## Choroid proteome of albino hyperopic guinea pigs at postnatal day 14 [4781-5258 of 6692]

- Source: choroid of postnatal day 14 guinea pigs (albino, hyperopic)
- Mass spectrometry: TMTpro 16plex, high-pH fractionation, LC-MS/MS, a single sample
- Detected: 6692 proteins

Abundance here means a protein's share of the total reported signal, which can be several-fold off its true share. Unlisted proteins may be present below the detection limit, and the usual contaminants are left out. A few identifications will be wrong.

gene_name	accession	protein_name	amount (ppm)
TMEM88	A0A286Y2I2	Uncharacterized protein	21
THUMPD3	A0A286Y273	THUMP domain-containing protein	21
RGCC	A0A286Y4S1	Uncharacterized protein	21
Kiaa1671	A0A286X933	Tankyrase_bdg_C domain-containing protein	21
IFT20	A0A286XR50	Uncharacterized protein	21
CSRP3	A0A286XF58	Uncharacterized protein	21
STXBP4	H0VJJ9	Uncharacterized protein	21
XPA	H0UWG5	XPA, DNA damage recognition and repair factor	21
SRPK1	H0V2J5	SRSF protein kinase 1	21
BMPR2	A0A286XKP8	Receptor protein serine/threonine kinase	21
CLN6	H0V9Q8	Uncharacterized protein	21
GNG8	A0A286XQ49	Guanine nucleotide-binding protein subunit gamma	21
RAB44	A0A286XX51	Uncharacterized protein	21
SLC7A8	A0A286X835	Uncharacterized protein	21
PATL1	H0V8P1	PAT1 domain-containing protein	21
GMFG	H0UU63	Glia maturation factor	21
SV2A	H0VGG4	MFS domain-containing protein	21
CREBBP	H0V4F0	Uncharacterized protein	21
PUS1	A0A286X9P3	tRNA pseudouridine synthase	21
PARS2	H0VX81	AA_TRNA_LIGASE_II domain-containing protein	21
LRSAM1	H0VPI4	Uncharacterized protein	21
SDHAF2	H0VGP5	Succinate dehydrogenase assembly factor 2, mitochondrial	21
FAAH	H0VJ32	Amidase domain-containing protein	21
Slc25a21	G4WF78	Mitochondrial 2-oxodicarboxylate carrier	21
FCF1	H0UVJ9	PINc domain-containing protein	21
LOC100713599	A0A286XA99	Interferon-induced transmembrane protein 3	21
MTMR10	H0VNG4	Myotubularin related protein 10	21
Shpk	H0VTJ3	FGGY_N domain-containing protein	21
MPDU1	A0A286XRF7	Uncharacterized protein	21
NCBP3	H0VTK2	Uncharacterized protein	21
TMEM209	A0A286XMJ0	Uncharacterized protein	21
KATNAL1	H0UUS0	Multifunctional fusion protein	21
HSPA13	H0VB14	Uncharacterized protein	21
NOVA2	H0W1Y8	NOVA alternative splicing regulator 2	21
NEK3	H0V4H5	Protein kinase domain-containing protein	21
NAPEPLD	H0UW30	Lactamase_B domain-containing protein	21
SMPD4	A0A286XCS0	Uncharacterized protein	21
GAS7	A0A286XYH9	Uncharacterized protein	20
ABCA9	H0VKG0	Uncharacterized protein	20
MTHFD1L	H0VG12	Methylenetetrahydrofolate dehydrogenase (NADP+ dependent) 1 like	20
ALG2	H0VS32	Uncharacterized protein	20
MPHOSPH8	H0UZJ2	Uncharacterized protein	20
KAT7	H0UX50	Histone acetyltransferase	20
PAOX	H0VKQ4	Amino_oxidase domain-containing protein	20
FZD7	H0VXY9	Uncharacterized protein	20
VEZT	H0VED8	Vezatin domain-containing protein	20
MRPS26	A0A286XG26	Uncharacterized protein	20
UBP1	H0VE87	Uncharacterized protein	20
RSRC2	H0UW61	SMAP domain-containing protein	20
BAK1	H0UT71	Uncharacterized protein	20
ATG10	A0A286XNB4	Autophagy_act_C domain-containing protein	20
Arl2bp	H0VJ39	ARL2_Bind_BART domain-containing protein	20
PRCC	A0A286X929	Uncharacterized protein	20
OTULIN	H0VKQ7	Uncharacterized protein	20
TREX1	H0VUF6	Exonuclease domain-containing protein	20
TMEM51	A0A286Y5H9	Uncharacterized protein	20
PXK	H0V8E4	PX domain containing serine/threonine kinase like	20
CTDSPL2	H0W2Z0	FCP1 homology domain-containing protein	20
Atf7	A0A286XJP9	Cyclic AMP-dependent transcription factor ATF-7	20
SAMD4B	H0V6M8	SAM domain-containing protein	20
RPP30	A0A286XVY3	Uncharacterized protein	20
ZFYVE21	H0W3V9	FYVE-type domain-containing protein	20
PPP1R10	H0VT98	Uncharacterized protein	20
TMEM126A	A0A286Y4K6	Uncharacterized protein	20
EIF4ENIF1	A0A286Y233	Uncharacterized protein	20
Rilpl1	H0UYU4	RH2 domain-containing protein	20
BBS2	H0V1I4	Bardet-Biedl syndrome 2 protein homolog	20
Selenot	H0UYW3	Selenoprotein T	20
STK25	H0WCN8	Protein kinase domain-containing protein	20
ACOT11	H0VW31	Uncharacterized protein	20
DSTYK	A0A286XWB1	Protein kinase domain-containing protein	20
TSR2	A0A286XP44	Uncharacterized protein	20
GPKOW	H0VNC5	G-patch domain-containing protein	20
SAP130	H0VIL6	Sin3A associated protein 130	20
CCDC51	H0UW92	Uncharacterized protein	20
CAMSAP1	A0A286XWI7	Uncharacterized protein	20
CYB5B	A0A286XXP0	Cytochrome b5 heme-binding domain-containing protein	20
SOX10	A0A286XA74	HMG box domain-containing protein	20
TMEM98	H0UTA4	Uncharacterized protein	20
LPGAT1	H0VIS9	PlsC domain-containing protein	20
MRPL45	H0UWI8	Tim44 domain-containing protein	20
ZNF428	A0A286Y5C6	C2H2-type domain-containing protein	20
ALOX5AP	A0A286XQX5	Uncharacterized protein	20
Mtx1	H0W5G9	Tom37 domain-containing protein	20
RRM2B	A0A286XRV5	Uncharacterized protein	20
H0VH09	H0VH09	HIV-1 Tat specific factor 1	20
EI24	H0V9Q1	Uncharacterized protein	20
EXOSC1	H0UVL6	ECR1_N domain-containing protein	20
A0A286XEL2	A0A286XEL2	Ig-like domain-containing protein	20
UBTD2	A0A286XYC6	Ubiquitin-like domain-containing protein	20
Tacc2	A0A286X9J6	TACC_C domain-containing protein	20
RRP9	H0VPQ6	WD_REPEATS_REGION domain-containing protein	20
TMEM115	A0A286XBB8	Uncharacterized protein	20
MRPL48	H0VNE0	Ribosomal_S10 domain-containing protein	20
C5orf24	A0A286XJT6	Uncharacterized protein	20
MRPS18B	H0VTA1	Uncharacterized protein	20
SP3	H0UZQ4	Sp3 transcription factor	20
MYOT	H0UWP6	Myotilin	20
A0A286XJK6	A0A286XJK6	Ig-like domain-containing protein	19
INPP5D	A0A286XVG3	SH2 domain-containing protein	19
Krit1	A0A286Y282	Uncharacterized protein	19
STXBP6	A0A286XEV9	V-SNARE coiled-coil homology domain-containing protein	19
FADS2	H0WDK2	FA_desaturase domain-containing protein	19
Fcgr2b	H0UZS9	Fc fragment of IgG receptor IIb	19
Ids	A0A286Y4T5	Sulfatase domain-containing protein	19
LOC100717002	A0A286XNR7	Cytochrome P450	19
SUPV3L1	H0VG01	Helicase C-terminal domain-containing protein	19
CYLD	H0W2A4	Uncharacterized protein	19
ZHX2	H0W9Z9	Uncharacterized protein	19
PCIF1	H0UT92	WW domain-containing protein	19
RETSAT	H0WB53	Uncharacterized protein	19
GRB10	H0VE52	Uncharacterized protein	19
USP48	H0VCF0	Ubiquitin specific peptidase 48	19
CLDN5	H0UY64	Claudin	19
CASP9	H0VKK4	Uncharacterized protein	19
PSTPIP2	H0V456	F-BAR domain-containing protein	19
Tbc1d24	A0A286XBG2	Uncharacterized protein	19
TMPPE	H0WC12	Transmembrane protein with metallophosphoesterase domain	19
LOC100732008	H0V955	PKS_ER domain-containing protein	19
SHISA2	H0VDR5	Uncharacterized protein	19
MTR	H0VSR0	Methionine synthase	19
QSOX2	H0VLJ8	Sulfhydryl oxidase	19
NME7	H0V2N4	Nucleoside diphosphate kinase 7	19
Hs2st1	H0V4G7	Uncharacterized protein	19
Scaf8	H0W3M0	Uncharacterized protein	19
OTUD6B	H0VP35	OTU domain-containing protein	19
PHIP	H0V8E6	Uncharacterized protein	19
KIAA1143	H0V5L0	DUF4604 domain-containing protein	19
GAN	A0A286XMH8	BTB domain-containing protein	19
UBE2Q1	H0UWA1	UBIQUITIN_CONJUGAT_2 domain-containing protein	19
A0A286XD70	A0A286XD70	GRIP domain-containing protein	19
PARG	H0VQQ7	Uncharacterized protein	19
ATP1B2	A0A286XGZ8	Sodium/potassium-transporting ATPase subunit beta	19
BCKDK	A0A286XE52	Protein-serine/threonine kinase	19
ZNF384	A0A286XPP4	Uncharacterized protein	19
Fntb	A0A286XQ56	Protein farnesyltransferase subunit beta	19
LOC100715281	H0WDH3	14_3_3 domain-containing protein	19
RBCK1	A0A286XUE1	Uncharacterized protein	19
HPS6	H0V6Z5	Uncharacterized protein	19
PSEN1	A0A286XH72	Presenilin	19
SLC16A3	H0VX80	MFS domain-containing protein	19
CPLX4	H0VRA8	Uncharacterized protein	19
MRPL32	A0A286XWR2	Uncharacterized protein	19
COQ9	H0V3E0	COQ9 domain-containing protein	19
LOC100729591	H0W6N1	Cytochrome P450 family 4 subfamily B member 1	19
FBP2	A0A286XGR5	FBPase domain-containing protein	19
AADAT	H0UXR3	Aminotran_1_2 domain-containing protein	19
CNTNAP1	H0VDA2	Uncharacterized protein	19
CLYBL	H0UZ87	HpcH_HpaI domain-containing protein	19
MRPL46	A0A286Y195	MRP-L46 domain-containing protein	19
MICU2	H0V588	Uncharacterized protein	19
LPCAT2	H0UY55	Uncharacterized protein	19
TBRG4	H0VL40	RAP domain-containing protein	19
KHK	H0VI41	Uncharacterized protein	19
DHCR24	H0VTT7	FAD-binding PCMH-type domain-containing protein	19
GFER	H0VJN0	Sulfhydryl oxidase	19
EVI5L	A0A286XTB9	Rab-GAP TBC domain-containing protein	19
PROSER2	A0A286XW12	Uncharacterized protein	18
OLFM1	H0W0L9	Olfactomedin-like domain-containing protein	18
PIKFYVE	H0V1V4	Phosphoinositide kinase, FYVE-type zinc finger containing	18
MRPL44	H0W8V0	RNase III domain-containing protein	18
TIGAR	H0VF48	Uncharacterized protein	18
MRPL38	H0W4M1	Uncharacterized protein	18
SIRT1	A0A286XNU9	Deacetylase sirtuin-type domain-containing protein	18
POLR1C	A0A286XN63	RPOLD domain-containing protein	18
RELCH	H0VSW8	RAB11 binding and LisH domain, coiled-coil and HEAT repeat containing	18
UVRAG	H0VGA0	C2 domain-containing protein	18
IGF2BP3	H0VSH8	Insulin like growth factor 2 mRNA binding protein 3	18
TRAPPC2L	H0UZ92	Uncharacterized protein	18
HDAC3	H0VQN2	Histone deacetylase	18
AhR	Q6J287	Aryl hydrocarbon receptor	18
Fig4	A0A286XZP0	SAC domain-containing protein	18
HERC2	A0A286XAB6	Uncharacterized protein	18
ADAMTSL5	A0A286XUP4	ADAMTS like 5	18
CYP7B1	A0A286XHU6	Uncharacterized protein	18
HDAC4	H0VMW7	Histone deacetylase	18
TMEM63A	H0W750	Uncharacterized protein	18
PRKD1	H0V438	Serine/threonine-protein kinase	18
SPG7	H0V031	AAA domain-containing protein	18
ZC3H13	H0UUD6	C3H1-type domain-containing protein	18
ALS2	H0VQM1	Uncharacterized protein	18
PHF14	H0UY11	Uncharacterized protein	18
HDAC5	A0A286XU74	Histone deacetylase	18
PXDN	H0VIM7	Uncharacterized protein	18
TTL	A0A286XCC5	Uncharacterized protein	18
MRPL2	H0WAY3	Ribosomal_L2_C domain-containing protein	18
ACBD7	A0A286XMD9	ACB domain-containing protein	18
KIAA0319L	A0A286XJ34	Uncharacterized protein	18
LOC100716887	H0UZX1	Haloacid dehalogenase-like hydrolase domain-containing 5	18
RIN2	A0A286Y1I5	Uncharacterized protein	18
ANKRD17	H0VNP3	ANK_REP_REGION domain-containing protein	18
RBSN	A0A286X9C7	Uncharacterized protein	18
APH1A	H0V7Y3	Uncharacterized protein	18
PPM1E	A0A286Y0H0	PPM-type phosphatase domain-containing protein	18
UEVLD	H0VKG6	UEV domain-containing protein	18
DHX34	A0A286XNI2	Uncharacterized protein	18
DNAJC19	A0A286X7I8	J domain-containing protein	18
GKAP1	A0A286XPG5	Uncharacterized protein	18
TAOK2	H0VNA5	Protein kinase domain-containing protein	18
EPS8L2	H0V1Q3	Uncharacterized protein	18
MAF1	A0A286XPI4	Repressor of RNA polymerase III transcription MAF1	18
IGSF3	A0A286Y1Y4	Uncharacterized protein	18
SENP7	H0VB54	ULP_PROTEASE domain-containing protein	18
LAMA1	H0VND7	Laminin subunit alpha 1	18
MGST1	A0A286Y2Z2	Uncharacterized protein	18
ARPP19	A0A286XEZ0	Uncharacterized protein	18
FITM2	A0A286X7Q0	Uncharacterized protein	18
SFXN2	H0VR45	Sidoreflexin	18
PHYHIPL	A0A286XFD0	Fibronectin type-III domain-containing protein	18
ZNF385A	H0WDP3	Uncharacterized protein	18
SELENOS	H0W325	Uncharacterized protein	18
C16orf70	H0VHT0	Phagophore assembly factor 1	18
CHUK	H0WBA1	Protein kinase domain-containing protein	18
SH3BP2	H0VEL0	Uncharacterized protein	18
TRAF6	H0V3B1	TNF receptor-associated factor	18
BOP1	H0V5I0	Ribosome biogenesis protein BOP1	18
PTPRF	H0VGN7	Uncharacterized protein	18
IGFBP6	A0A286XKG1	Uncharacterized protein	17
SLC25A30	A0A286XJ71	Uncharacterized protein	17
SPRYD7	A0A286XFS5	SPRY domain containing 7	17
INTS13	H0VSC0	Integrator complex subunit 13	17
UBASH3B	A0A286XJZ2	SH3 domain-containing protein	17
GDF10	H0V2Z0	Bone morphogenetic protein 3	17
ATP6V0A2	H0UVG5	V-type proton ATPase subunit a	17
RNASEL	A5H026	Ribonuclease L	17
NMRK1	A0A286XA48	Uncharacterized protein	17
CLDND1	H0VKZ8	Uncharacterized protein	17
SERINC3	H0UXJ5	Uncharacterized protein	17
UNK	H0VLZ4	Uncharacterized protein	17
CHD2	H0V6B9	Chromodomain helicase DNA binding protein 2	17
CASKIN1	H0VK50	Uncharacterized protein	17
SUMF1	H0VS02	FGE-sulfatase domain-containing protein	17
USP28	H0UX89	USP domain-containing protein	17
Parp9	H0VVI9	Uncharacterized protein	17
CLMP	H0V2J3	Uncharacterized protein	17
EBAG9	A0A286XIP5	Receptor-binding cancer antigen expressed on SiSo cells	17
TBC1D4	A0A286Y2X2	Uncharacterized protein	17
TMEM65	A0A286XX10	Transmembrane protein 65	17
ABRACL	A0A286XLB0	Costars domain-containing protein	17
OXSM	H0W8F5	3-oxoacyl-[acyl-carrier-protein] synthase, mitochondrial	17
LETMD1	H0VB58	LETM1 domain containing 1	17
TMEM147	A0A286XP70	Uncharacterized protein	17
HINT3	H0WA58	HIT domain-containing protein	17
MICU1	A0A286XXU9	Uncharacterized protein	17
PBLD	H0W6R8	Uncharacterized protein	17
EXOC6	H0V1Q7	Exocyst complex component	17
Map2	A0A286XR62	Microtubule-associated protein	17
LSR	A0A286X7P9	Lipolysis stimulated lipoprotein receptor	17
GRK6	A0A286XFK9	G protein-coupled receptor kinase	17
C7orf50	A0A286XNR8	Chromosome 7 open reading frame 50	17
COA4	A0A286XC86	CHCH domain-containing protein	17
GNG4	A0A286XVK6	Guanine nucleotide-binding protein subunit gamma	17
SEMA4C	H0VQ26	Uncharacterized protein	17
PCBP3	H0V1D4	Uncharacterized protein	17
LOC111753713	A0A286Y4G0	Solute carrier family 35 member A4	17
LBH	A0A286XQ34	Protein LBH	17
PPP6R2	H0VPG8	Uncharacterized protein	17
WDR13	H0V4N8	Uncharacterized protein	17
BAIAP2L1	H0VE91	Uncharacterized protein	17
SLC15A4	H0W6H6	Uncharacterized protein	17
ERCC3	H0UXU8	Uncharacterized protein	17
DGKZ	A0A286XH85	Diacylglycerol kinase	17
FRG1	H0W8D8	Uncharacterized protein	17
ABL1	H0V6K4	Tyrosine-protein kinase	17
TPRG1L	H0V4I1	HSac2 domain-containing protein	17
WBP2	A0A286XJ36	GRAM domain-containing protein	17
LOC100723960	H0VAL4	Ig-like domain-containing protein	17
C2orf49	A0A286XW70	Uncharacterized protein	17
CHCHD4	A0A286XCX4	CHCH domain-containing protein	16
MYOM2	H0UYH2	Uncharacterized protein	16
NTAN1	H0V1H8	Uncharacterized protein	16
Pitx2	A0A286XPJ2	Homeobox protein	16
SLC37A4	A0A286XDA5	MFS domain-containing protein	16
ANKRD29	H0VAH6	ANK_REP_REGION domain-containing protein	16
Tars2	H0VH82	AA_TRNA_LIGASE_II domain-containing protein	16
TTC8	A0A286XCW3	Uncharacterized protein	16
Txnrd2	A0A286XSJ4	Uncharacterized protein	16
EIF1AD	A0A286XKU3	S1-like domain-containing protein	16
SBF2	A0A286Y4Q3	Uncharacterized protein	16
FAM20B	A0A286XK26	Fam20C domain-containing protein	16
ACCS	H0VKA9	Aminotran_1_2 domain-containing protein	16
UTP15	H0V8B6	WD_REPEATS_REGION domain-containing protein	16
FNDC3B	H0VJT6	Uncharacterized protein	16
DGKH	H0V6Z8	Diacylglycerol kinase	16
CMKLR1	A0A286XCR8	G_PROTEIN_RECEP_F1_2 domain-containing protein	16
MSR1	A0A286Y4X9	SRCR domain-containing protein	16
SNRK	A0A286XEX3	Uncharacterized protein	16
MVD	H0W3Z4	Diphosphomevalonate decarboxylase	16
TSC1	H0V342	Uncharacterized protein	16
NHS	A0A286Y272	Uncharacterized protein	16
SZT2	H0V713	Uncharacterized protein	16
PLD2	H0V7I5	Phospholipase	16
DMAP1	H0W1C9	Uncharacterized protein	16
CCDC177	A0A286Y0I2	Uncharacterized protein	16
MAPK7	A0A286XH34	Mitogen-activated protein kinase	16
UBE2L6	H0V5H6	UBIQUITIN_CONJUGAT_2 domain-containing protein	16
CHGB	H0UTY9	Uncharacterized protein	16
BCR	H0VW81	Uncharacterized protein	16
AP5Z1	H0VQA8	Uncharacterized protein	16
Depdc5	A0A286Y2N0	DEP domain-containing protein	16
DHX58	H0VVQ1	Uncharacterized protein	16
TAF5	H0V546	TATA-box binding protein associated factor 5	16
A0A286XEZ5	A0A286XEZ5	FHA domain-containing protein	16
MB21D2	A0A286Y1R1	Mab-21 domain-containing protein	16
CENPA	A0A286XT92	Histone domain-containing protein	16
CDH17	H0V843	Uncharacterized protein	16
RRH	H0V2M9	G_PROTEIN_RECEP_F1_2 domain-containing protein	16
KCMF1	H0W3Q8	Potassium channel modulatory factor 1	16
CETN3	A0A286XZA4	Uncharacterized protein	16
MACO1	H0VLU7	Uncharacterized protein	16
COX16	A0A286XIK4	Uncharacterized protein	16
UHRF1BP1	H0VTC0	Chorein_N domain-containing protein	16
C6orf203	H0V058	Mitochondrial transcription rescue factor 1	16
POLE3	A0A286XAE1	CBFD_NFYB_HMF domain-containing protein	16
RFLNB	H0VEF5	Refilin B	16
RPA3	A0A286XP68	Uncharacterized protein	16
BBS7	H0UVR3	Bardet-Biedl syndrome 7 protein homolog	16
BRAP	A0A286XAJ8	Uncharacterized protein	16
TMEM33	A0A286XJE4	Uncharacterized protein	16
PHKA2	H0VIC2	Phosphorylase b kinase regulatory subunit	16
EXOSC9	A0A286XGF3	Uncharacterized protein	16
JAG1	H0VV47	Delta-like protein	16
LMBRD1	H0VSI2	LMBR1 domain containing 1	16
CDH6	H0VDX1	Uncharacterized protein	16
MOCS3	H0VUB6	Adenylyltransferase and sulfurtransferase MOCS3	16
SCN2B	A0A286XLR7	Ig-like domain-containing protein	16
MINK1	A0A286XM13	Uncharacterized protein	16
A0A286XQZ9	A0A286XQZ9	Lipocln_cytosolic_FA-bd_dom domain-containing protein	16
ZFYVE19	H0VQA1	FYVE-type domain-containing protein	16
PCP4	A0A286XUW8	Uncharacterized protein	16
PPP4R3B	H0VI74	SMK-1 domain-containing protein	16
GCH1	H0V177	GTP_cyclohydroI domain-containing protein	16
TRIO	A0A286XAM4	Uncharacterized protein	16
Dao	A0A2C9F1E9	DAO domain-containing protein	15
RIN1	H0W7Y5	Uncharacterized protein	15
HMGA2	H0VN16	High mobility group AT-hook 2	15
OSTC	A0A286XLI8	Uncharacterized protein	15
MRPL24	H0VRH3	KOW domain-containing protein	15
INIP	A0A286XRC7	Uncharacterized protein	15
IGFALS	A0A286XES5	Uncharacterized protein	15
WFDC1	A0A286X8I0	WAP domain-containing protein	15
RAPGEF1	H0W605	Uncharacterized protein	15
TBC1D8B	H0UX80	Uncharacterized protein	15
A0A286X8Q5	A0A286X8Q5	Ring finger protein 213	15
LRCH3	A0A286Y261	Calponin-homology (CH) domain-containing protein	15
OTX2	H0V0U1	Homeobox domain-containing protein	15
GIPC3	H0W5U4	PDZ domain-containing protein	15
TECPR1	H0VGV7	Uncharacterized protein	15
HOMER1	A0A286XH91	Uncharacterized protein	15
BAG2	A0A286XVP0	BAG domain-containing protein	15
Zfp91	H0VJX1	Uncharacterized protein	15
ARHGAP44	A0A286Y3R5	Uncharacterized protein	15
SYF2	H0V572	Uncharacterized protein	15
DDX27	H0UXJ2	Uncharacterized protein	15
NADK	A0A286XZR8	Uncharacterized protein	15
VWA1	H0WCH7	Uncharacterized protein	15
MZT1	A0A286XK81	Uncharacterized protein	15
GNL2	H0W971	Nucleolar GTP-binding protein 2	15
NCCRP1	A0A286XU65	FBA domain-containing protein	15
MALT1	H0VLK2	Uncharacterized protein	15
AAMP	H0UXT5	WD_REPEATS_REGION domain-containing protein	15
PLEKHM2	H0VKL9	Uncharacterized protein	15
C2CD2L	H0V7W2	SMP_C2CD2L domain-containing protein	15
ABCC9	A0A286XYR9	Uncharacterized protein	15
RARS2	H0W382	DALR_1 domain-containing protein	15
Cnnm3	H0VEV7	Uncharacterized protein	15
H0W1X6	H0W1X6	RING-type domain-containing protein	15
UBA52	H0VZ05	KxDL domain-containing protein	15
LSM1	A0A286XXZ9	U6 snRNA-associated Sm-like protein LSm1	15
SNX29	H0W431	Sorting nexin 29	15
NSMAF	H0VP54	Neutral sphingomyelinase activation associated factor	15
RHPN2	H0VKE2	Uncharacterized protein	15
Mbp2	H0VX55	C-type lectin domain-containing protein	15
MPO	H0VVF2	Uncharacterized protein	15
MRVI1	A0A286Y5W0	Murine retrovirus integration site 1 homolog	15
NIFK	H0VA71	RRM domain-containing protein	15
MGAT2	H0VDY2	Uncharacterized protein	15
TTYH2	H0W2Q9	Protein tweety homolog	15
CHST14	H0V5B3	Carbohydrate sulfotransferase	15
PPP1R37	H0V7M5	Uncharacterized protein	15
PTPN14	H0VPE6	Tyrosine-protein phosphatase non-receptor type	15
A0A286XM76	A0A286XM76	Ig-like domain-containing protein	15
KALRN	H0VLG9	Uncharacterized protein	15
NAB1	H0VMX1	Uncharacterized protein	15
CPLX3	A0A286XBT8	Uncharacterized protein	15
FER	H0V2E4	Tyrosine-protein kinase	15
ENDOG	H0WA37	Uncharacterized protein	15
RBFOX2	A0A286XQV7	RNA binding protein fox-1 homolog	15
C8orf82	A0A286XXP2	Uncharacterized protein	15
TRADD	H0VHT2	Death domain-containing protein	15
Bloc1s5	A0A286X763	Biogenesis of lysosome-related organelles complex 1 subunit 5	15
FBXW11	A0A286XZZ7	Uncharacterized protein	15
TMED8	H0UWL4	GOLD domain-containing protein	15
CAMKK1	A0A286Y3X5	Protein kinase domain-containing protein	15
TTC4	H0W6F6	TPR_REGION domain-containing protein	15
RAB39B	A0A286XAR2	Uncharacterized protein	15
AGFG2	A0A286XKF2	Arf-GAP domain-containing protein	15
SLC35B2	A0A286X936	Uncharacterized protein	15
Prkra	H0V1X9	Uncharacterized protein	15
CA13	A0A286XNV2	Alpha-carbonic anhydrase domain-containing protein	15
DPP4	A0A286XN52	Uncharacterized protein	15
ENTR1	H0V9N3	Uncharacterized protein	15
BORCS8	A0A286XD08	Uncharacterized protein	15
KIAA0513	H0W6Z1	Uncharacterized protein	15
ECM2	H0VVV9	VWFC domain-containing protein	15
RETREG2	H0V3G8	Uncharacterized protein	15
A0A286XFV5	A0A286XFV5	ANK_REP_REGION domain-containing protein	15
AMOT	H0V3W3	Angiomotin_C domain-containing protein	15
UQCC2	A0A286XSV7	Uncharacterized protein	15
IFGGC2	J7PDM9	Interferon-gamma-inducible GTPase IFGGC2 protein	14
TMEM205	H0VUF0	DUF4149 domain-containing protein	14
GNB1L	H0VVX8	Uncharacterized protein	14
NADH1	Q9TEH1	NADH-ubiquinone oxidoreductase chain 1	14
CCDC58	H0V641	Protein MIX23	14
MRPS5	H0V330	S5 DRBM domain-containing protein	14
NADH4	Q9TEG2	NADH-ubiquinone oxidoreductase chain 4	14
Cfap410	H0VF06	Uncharacterized protein	14
PRPF39	A0A286XVJ1	Uncharacterized protein	14
ISPD	H0WDJ8	Isoprenoid synthase domain containing	14
CDC16	H0V570	TPR_REGION domain-containing protein	14
MINPP1	A0A286XSA0	Uncharacterized protein	14
NMRAL1	H0V6R0	NmrA domain-containing protein	14
PLD4	H0UXM8	Uncharacterized protein	14
GMEB1	A0A286XB74	SAND domain-containing protein	14
RNF13	H0UU37	RING-type domain-containing protein	14
Rnf126	H0W8X0	RING-type domain-containing protein	14
RNF185	A0A286XJX7	RING-type domain-containing protein	14
Nol3	H0V4B5	CARD domain-containing protein	14
MEF2A	A0A286XQ00	MADS-box domain-containing protein	14
SLC30A5	H0V241	Uncharacterized protein	14
AKAP8L	A0A286Y520	Uncharacterized protein	14
PIGU	H0VPL0	Uncharacterized protein	14
PQLC1	H0VU85	Solute carrier family 66 member 2	14
FOXO3	H0W4J1	Fork-head domain-containing protein	14
WDR45	A0A286Y098	Uncharacterized protein	14
GLCE	H0W719	C5-epim_C domain-containing protein	14
ARHGEF25	H0WCH1	Uncharacterized protein	14
RAD1	W0UUZ1	Ribonuclease A D1	14
STK11	H0VPR3	Protein kinase domain-containing protein	14
GPAT4	A0A286X7W1	PlsC domain-containing protein	14
SF3B5	H0VLF5	Splicing factor 3B subunit 5	14
PLA2G6	H0W6Y4	Uncharacterized protein	14
MRPS31	H0V0M1	Uncharacterized protein	14
CA8	H0W4R5	Alpha-carbonic anhydrase domain-containing protein	14
EXOG	A0A286XUX2	Uncharacterized protein	14
SLC1A3	H0VA62	Amino acid transporter	14
IFT80	H0WDL4	WD_REPEATS_REGION domain-containing protein	14
FAM122A	H0WCN3	PP2A Aalpha (PPP2R1A) and B55A (PPP2R2A) interacting phosphatase regulator 1	14
OCLN	E2JDR3	Occludin	14
Chkb	H0VAJ4	Uncharacterized protein	14
MIPEP	H0V3B2	Peptidase_M3 domain-containing protein	14
AGAP1	A0A286XDU5	Uncharacterized protein	14
ABCB10	H0VGT3	Uncharacterized protein	14
CCDC86	A0A286Y4C8	Uncharacterized protein	14
FGFR3	A0A286XLC0	Fibroblast growth factor receptor	14
TRIP4	H0V7W1	ASCH domain-containing protein	14
CMTM4	H0VTA2	CKLF like MARVEL transmembrane domain containing 4	14
HKDC1	A0A286XND5	Uncharacterized protein	14
LOC100730358	A0A286Y5K2	Eukaryotic translation initiation factor 3 subunit B	14
OGFOD3	H0VZ41	Fe2OG dioxygenase domain-containing protein	14
BCAR1	A0A286XPG0	SH3 domain-containing protein	14
AMOTL1	H0V7C4	Angiomotin_C domain-containing protein	14
OGFR	H0V067	OGFr_N domain-containing protein	14
DHX8	A0A286XYC8	Uncharacterized protein	14
NFKBIB	H0VN57	ANK_REP_REGION domain-containing protein	14
NKIRAS2	A0A286Y042	Uncharacterized protein	14
Rdh8	H0VXK7	Retinol dehydrogenase	14
GGA2	A0A286XAV7	Uncharacterized protein	14
CARMIL1	H0VMR1	Uncharacterized protein	14
UBL7	H0V300	Uncharacterized protein	14
CNGA1	H0W1J8	Cyclic nucleotide-binding domain-containing protein	14
ACP5	H0UV80	Tartrate-resistant acid phosphatase type 5	14
MRPL58	A0A286X7J4	RF_PROK_I domain-containing protein	14
SLC16A2	H0UU03	MFS domain-containing protein	14
LOC100716581	H0VVK5	ABC transporter domain-containing protein	14
BPTF	H0W6A5	Uncharacterized protein	14
BRD7	H0VTF2	Bromo domain-containing protein	14
PRKDC	H0VPX0	Uncharacterized protein	14